Title: HIPP33 (Heavy metal-associated isoprenylated plant protein 33), Arabidopsis thaliana [F4JZL7]

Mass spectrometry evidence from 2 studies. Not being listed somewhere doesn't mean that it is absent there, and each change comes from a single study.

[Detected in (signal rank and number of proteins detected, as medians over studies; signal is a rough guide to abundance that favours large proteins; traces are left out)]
cell suspension culture [#2200 of 4800 (1 study)]
whole plant [#4700 of 10000 (1 study)]

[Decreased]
Arabidopsis thaliana cell suspension cultures; light-grown vs dark-grown: 4.6x (n=4)